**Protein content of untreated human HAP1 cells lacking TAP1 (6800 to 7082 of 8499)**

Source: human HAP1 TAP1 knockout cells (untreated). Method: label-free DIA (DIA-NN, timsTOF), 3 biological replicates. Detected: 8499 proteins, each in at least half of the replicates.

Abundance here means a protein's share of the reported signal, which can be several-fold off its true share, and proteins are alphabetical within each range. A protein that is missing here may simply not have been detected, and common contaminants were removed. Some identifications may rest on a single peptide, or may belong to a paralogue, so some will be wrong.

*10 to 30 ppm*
ABAT – 4-aminobutyrate aminotransferase, mitochondrial
ABHD6 – Monoacylglycerol lipase ABHD6
ACOX3 – Peroxisomal acyl-coenzyme A oxidase 3
AEN – Apoptosis-enhancing nuclease
AGO3 – Protein argonaute-3
AHDC1 – Transcription factor Gibbin
ALG11 – GDP-Man:Man(3)GlcNAc(2)-PP-Dol alpha-1,2-mannosyltransferase
ALS2 – Alsin
AMBRA1 – Activating molecule in BECN1-regulated autophagy protein 1
ANKRD26 – Ankyrin repeat domain-containing protein 26
ANKRD54 – Ankyrin repeat domain-containing protein 54
ANTXR1 – Anthrax toxin receptor 1
AP5M1 – AP-5 complex subunit mu-1
APOBEC3F – DNA dC->dU-editing enzyme APOBEC-3F
ARHGAP32 – Rho GTPase-activating protein 32
ARL8A – ADP-ribosylation factor-like protein 8A
ARNT – Aryl hydrocarbon receptor nuclear translocator
ARVCF – Splicing regulator ARVCF
ATP2A3 – Sarcoplasmic/endoplasmic reticulum calcium ATPase 3
ATP9B – Probable phospholipid-transporting ATPase IIB
B3GLCT – Beta-1,3-glucosyltransferase
B3GNT2 – N-acetyllactosaminide beta-1,3-N-acetylglucosaminyltransferase 2
BAHD1 – Bromo adjacent homology domain-containing 1 protein
BBS7 – BBSome complex member BBS7
BCL11A – BCL11 transcription factor A
BET1 – BET1 homolog
BLTP1 – Bridge-like lipid transfer protein family member 1
C6orf47 – Uncharacterized protein C6orf47
C6orf89 – Bombesin receptor-activated protein C6orf89
CACHD1 – VWFA and cache domain-containing protein 1
CAPN15 – Calpain-15
CASP8AP2 – CASP8-associated protein 2
CAVIN1 – Caveolae-associated protein 1
CCDC174 – Coiled-coil domain-containing protein 174
CCDC18 – Coiled-coil domain-containing protein 18
CCDC77 – Coiled-coil domain-containing protein 77
CD58 – Lymphocyte function-associated antigen 3
CDC37L1 – Hsp90 co-chaperone Cdc37-like 1
CENPA – Histone H3-like centromeric protein A
CENPL – Centromere protein L
CENPO – Centromere protein O
CENPQ – Centromere protein Q
CENPX – Centromere protein X
CEP104 – Centrosomal protein of 104 kDa
CGNL1 – Cingulin-like protein 1
CHPF2 – Chondroitin sulfate glucuronyltransferase
CHTF8 – Chromosome transmission fidelity protein 8 homolog
CLK4 – Dual specificity protein kinase CLK4
CLYBL – Citramalyl-CoA lyase, mitochondrial
CNK3/IPCEF1 – CNK3/IPCEF1 fusion protein
COBL – Protein cordon-bleu
COL2A1 – Collagen alpha-1(II) chain
COMMD7 – COMM domain-containing protein 7
CPS1 – Carbamoyl-phosphate synthase [ammonia], mitochondrial
CRADD – Death domain-containing protein CRADD
CRAMP1 – Protein cramped-like
CRIP2 – Cysteine-rich protein 2
CRLF1 – Cytokine receptor-like factor 1
CYHR1 – Cysteine and histidine-rich protein 1
DACH2 – Dachshund homolog 2
DAPK3 – Death-associated protein kinase 3
DDX60 – Probable ATP-dependent RNA helicase DDX60
DENND1B – DENN domain-containing protein 1B
DGAT1 – Diacylglycerol O-acyltransferase 1
DHRSX – Polyprenol dehydrogenase
DNAJB14 – DnaJ homolog subfamily B member 14
DOT1L – Histone-lysine N-methyltransferase, H3 lysine-79 specific
DPF3 – Zinc finger protein DPF3
DRAM2 – DNA damage-regulated autophagy modulator protein 2
DTNB – Dystrobrevin beta
E2F3 – Transcription factor E2F3
E2F4 – Transcription factor E2F4
E2F6 – Transcription factor E2F6
EME1 – Structure-specific endonuclease subunit EME1
EOLA1/EOLA2 – Protein EOLA1
EPC2 – Enhancer of polycomb homolog 2
EPG5 – Ectopic P granules protein 5 homolog
EPOP – Elongin BC and Polycomb repressive complex 2-associated protein
EVI5L – EVI5-like protein
EVL – Ena/VASP-like protein
FA2H – Fatty acid 2-hydroxylase
FAM161A – Protein FAM161A
FAM178B – Protein FAM178B
FAM219B – Protein FAM219B
FAM89B – Leucine repeat adapter protein 25
FAN1 – Fanconi-associated nuclease 1
FANCM – Fanconi anemia group M protein
FAR2 – Fatty acyl-CoA reductase 2
FBXO28 – F-box only protein 28
FBXO45 – F-box/SPRY domain-containing protein 1
FBXO46 – F-box only protein 46
FBXW2 – F-box/WD repeat-containing protein 2
FCSK – L-fucose kinase
FDX2 – Ferredoxin-2, mitochondrial
FER – Tyrosine-protein kinase Fer
FGFR2 – Fibroblast growth factor receptor 2
FIG4 – Polyphosphoinositide phosphatase
FKBP14 – Peptidyl-prolyl cis-trans isomerase FKBP14
FNDC3B – Fibronectin type III domain-containing protein 3B
FOLH1 – Glutamate carboxypeptidase 2
FOXA1 – Hepatocyte nuclear factor 3-alpha
FOXJ2 – Forkhead box protein J2
FXYD6 – FXYD domain-containing ion transport regulator 6
GASK1B – Golgi-associated kinase 1B
GIGYF1 – GRB10-interacting GYF protein 1
GLCCI1 – Glucocorticoid-induced transcript 1 protein
GNG2 – Guanine nucleotide-binding protein G(I)/G(S)/G(O) subunit gamma-2
GPS2 – G protein pathway suppressor 2
GPSM2 – G-protein-signaling modulator 2
GSTM2 – Glutathione S-transferase Mu 2
HCFC2 – Host cell factor 2
HDAC4 – Histone deacetylase 4
HELB – DNA helicase B
HIVEP1 – Zinc finger protein 40
HYCC2 – Hyccin 2
ID3 – DNA-binding protein inhibitor ID-3
IFT140 – Intraflagellar transport protein 140 homolog
IL10RB – Interleukin-10 receptor subunit beta
IRF5 – Interferon regulatory factor 5
ITFG2 – KICSTOR complex protein ITFG2
ITGA3 – Integrin alpha-3
ITGB1BP1 – Integrin beta-1-binding protein 1
JUND – Transcription factor JunD
KANSL1 – KAT8 regulatory NSL complex subunit 1
KAT2A – Histone acetyltransferase KAT2A
KBTBD7 – Kelch repeat and BTB domain-containing protein 7
KLF5 – Krueppel-like factor 5
KLHL25 – Kelch-like protein 25
KMT5C – Histone-lysine N-methyltransferase KMT5C
LARP1B – La-related protein 1B
LINGO1 – Leucine-rich repeat and immunoglobulin-like domain-containing nogo receptor-interacting protein 1
LMTK2 – Serine/threonine-protein kinase LMTK2
LRRC14 – Leucine-rich repeat-containing protein 14
LZTR1 – Leucine-zipper-like transcriptional regulator 1
LZTS2 – Leucine zipper putative tumor suppressor 2
MADD – MAP kinase-activating death domain protein
MAP3K1 – Mitogen-activated protein kinase kinase kinase 1
MAPKAP1 – Target of rapamycin complex 2 subunit MAPKAP1
MCRIP2 – MAPK regulated corepressor interacting protein 2
MED11 – Mediator of RNA polymerase II transcription subunit 11
MED13L – Mediator of RNA polymerase II transcription subunit 13-like
MEGF8 – Multiple epidermal growth factor-like domains protein 8
MERTK – Tyrosine-protein kinase Mer
MFHAS1 – Malignant fibrous histiocytoma-amplified sequence 1
MGST2 – Microsomal glutathione S-transferase 2
MICAL2 – [F-actin]-monooxygenase MICAL2
MORC4 – MORC family CW-type zinc finger protein 4
MRPL32 – Large ribosomal subunit protein bL32m
MRPS18C – Small ribosomal subunit protein bS18m
MRS2 – Magnesium transporter MRS2 homolog, mitochondrial
MT-CO1 – Cytochrome c oxidase subunit 1
MT-ND4 – NADH-ubiquinone oxidoreductase chain 4
MTERF4 – Transcription termination factor 4, mitochondrial
MTMR8 – Phosphatidylinositol-3,5-bisphosphate 3-phosphatase MTMR8
MYBL2 – Myb-related protein B
MYORG – Myogenesis-regulating glycosidase
NAA38 – N-alpha-acetyltransferase 38, NatC auxiliary subunit
NAALAD2 – N-acetylated-alpha-linked acidic dipeptidase 2
NBR1 – Next to BRCA1 gene 1 protein
NCEH1 – Neutral cholesterol ester hydrolase 1
NDST1 – Bifunctional heparan sulfate N-deacetylase/N-sulfotransferase 1
NECTIN3 – Nectin-3
NFATC3 – Nuclear factor of activated T-cells, cytoplasmic 3
NOTCH3 – Neurogenic locus notch homolog protein 3
NPHP3 – Nephrocystin-3
NR2C1 – Nuclear receptor subfamily 2 group C member 1
NUDT18 – 8-oxo-dGDP phosphatase NUDT18
OPHN1 – Oligophrenin-1
PABPC4L – Polyadenylate-binding protein 4-like
PARP10 – Protein mono-ADP-ribosyltransferase PARP10
PAX1/PAX9 – Paired box protein Pax-1
PCBP4 – Poly(rC)-binding protein 4
PCMTD2 – Protein-L-isoaspartate O-methyltransferase domain-containing protein 2
PDE3B – cGMP-inhibited 3',5'-cyclic phosphodiesterase 3B
PDSS1 – All trans-polyprenyl-diphosphate synthase PDSS1
PHF12 – PHD finger protein 12
PHF20 – PHD finger protein 20
PHF20L1 – PHD finger protein 20-like protein 1
PHLDB3 – Pleckstrin homology-like domain family B member 3
PIGN – GPI ethanolamine phosphate transferase 1
PIK3CD – Phosphatidylinositol 4,5-bisphosphate 3-kinase catalytic subunit delta isoform
PITPNM1 – Membrane-associated phosphatidylinositol transfer protein 1
PLCD3 – 1-phosphatidylinositol 4,5-bisphosphate phosphodiesterase delta-3
POLR2K – DNA-directed RNA polymerases I, II, and III subunit RPABC4
POMT1 – Protein O-mannosyl-transferase 1
PPIP5K1 – Inositol hexakisphosphate and diphosphoinositol-pentakisphosphate kinase 1
PPP1R21 – Protein phosphatase 1 regulatory subunit 21
PPP1R35 – Protein phosphatase 1 regulatory subunit 35
PPP1R9A – Neurabin-1
PRKCE – Protein kinase C epsilon type
PRR12 – Proline-rich protein 12
PSD3 – PH and SEC7 domain-containing protein 3
PWWP3A – PWWP domain-containing DNA repair factor 3A
RAB11FIP2 – Rab11 family-interacting protein 2
RAB30 – Ras-related protein Rab-30
RAP2A – Ras-related protein Rap-2a
RAPGEF2 – Rap guanine nucleotide exchange factor 2
RASA2 – Ras GTPase-activating protein 2
RASSF2 – Ras association domain-containing protein 2
RAVER2 – Ribonucleoprotein PTB-binding 2
RBM23 – Probable RNA-binding protein 23
REEP1 – Receptor expression-enhancing protein 1
RETREG2 – Reticulophagy regulator 2
RGPD5 – RANBP2-like and GRIP domain-containing protein 5/6
RIMKLB – Beta-citrylglutamate synthase B
RNF170 – E3 ubiquitin-protein ligase RNF170
RNF41 – E3 ubiquitin-protein ligase NRDP1
RPP14 – Ribonuclease P protein subunit p14
RRAGD – Ras-related GTP-binding protein D
RSAD1 – Radical S-adenosyl methionine domain-containing protein 1, mitochondrial
SBF2 – Myotubularin-related protein 13
SCYL3 – Protein-associating with the carboxyl-terminal domain of ezrin
SGK3 – Serine/threonine-protein kinase Sgk3
SHROOM4 – Protein Shroom4
SIX3 – Homeobox protein SIX3
SLC15A4 – Solute carrier family 15 member 4
SLC25A40 – Mitochondrial glutathione transporter SLC25A40
SLC25A44 – Solute carrier family 25 member 44
SLC25A46 – Mitochondrial outer membrane protein SLC25A46
SLC35F2 – Solute carrier family 35 member F2
SLC38A9 – Neutral amino acid transporter 9
SLC7A11 – Cystine/glutamate transporter
SLITRK2 – SLIT and NTRK-like protein 2
SLX4 – Structure-specific endonuclease subunit SLX4
SMO – Protein smoothened
SNX24 – Sorting nexin-24
SP110 – Sp110 nuclear body protein
SP2 – Transcription factor Sp2
SSX2IP – Afadin- and alpha-actinin-binding protein
ST6GAL1 – Beta-galactoside alpha-2,6-sialyltransferase 1
STAMBPL1 – AMSH-like protease
STEAP2 – Metalloreductase STEAP2
STK11 – Serine/threonine-protein kinase STK11
STK33 – Serine/threonine-protein kinase 33
STOML1 – Stomatin-like protein 1
STRADA – STE20-related kinase adapter protein alpha
SYDE1 – Rho GTPase-activating protein SYDE1
SYNJ2 – Synaptojanin-2
TAB2 – TGF-beta-activated kinase 1 and MAP3K7-binding protein 2
TAF1A – TATA box-binding protein-associated factor RNA polymerase I subunit A
TBC1D16 – TBC1 domain family member 16
TBC1D7 – TBC1 domain family member 7
TBCCD1 – TBCC domain-containing protein 1
TBX5 – T-box transcription factor TBX5
TCF7L1 – Transcription factor 7-like 1
TENT2 – Poly(A) RNA polymerase GLD2
TGOLN2 – Trans-Golgi network integral membrane protein 2
THTPA – Thiamine-triphosphatase
TIFA – TRAF-interacting protein with FHA domain-containing protein A
TIGD2 – Tigger transposable element-derived protein 2
TMEM131L – Transmembrane protein 131-like
TMEM179B – Transmembrane protein 179B
TNFAIP2 – Tumor necrosis factor alpha-induced protein 2
TNFRSF10B – Tumor necrosis factor receptor superfamily member 10B
TNKS – Poly [ADP-ribose] polymerase tankyrase-1
TOP1MT – DNA topoisomerase I, mitochondrial
TP53INP2 – Tumor protein p53-inducible nuclear protein 2
TPPP – Tubulin polymerization-promoting protein
TRIM16 – Tripartite motif-containing protein 16
TRIM36 – E3 ubiquitin-protein ligase TRIM36
TRIM4 – E3 ubiquitin-protein ligase TRIM4
TRIM71 – E3 ubiquitin-protein ligase TRIM71
TRMT13 – tRNA:m(4)X modification enzyme TRM13 homolog
TRNAU1AP – tRNA selenocysteine 1-associated protein 1
TROAP – Tastin
TTPAL – Alpha-tocopherol transfer protein-like
TTYH3 – Protein tweety homolog 3
UCK1 – Uridine-cytidine kinase 1
UCP1 – Mitochondrial brown fat uncoupling protein 1
UQCC5 – Ubiquinol-cytochrome c reductase complex assembly factor 5
USP20 – Ubiquitin carboxyl-terminal hydrolase 20
VPS37B – Vacuolar protein sorting-associated protein 37B
VWA1 – von Willebrand factor A domain-containing protein 1
WDR19 – WD repeat-containing protein 19
WDR35 – WD repeat-containing protein 35
XYLT2 – Xylosyltransferase 2
ZBTB2 – Zinc finger and BTB domain-containing protein 2
ZER1 – Protein zer-1 homolog
ZNF711 – Zinc finger protein 711
ZNFX1 – NFX1-type zinc finger-containing protein 1
ZRANB3 – DNA annealing helicase and endonuclease ZRANB3
ZRSR2 – U2 small nuclear ribonucleoprotein auxiliary factor 35 kDa subunit-related protein 2
ZZZ3 – ZZ-type zinc finger-containing protein 3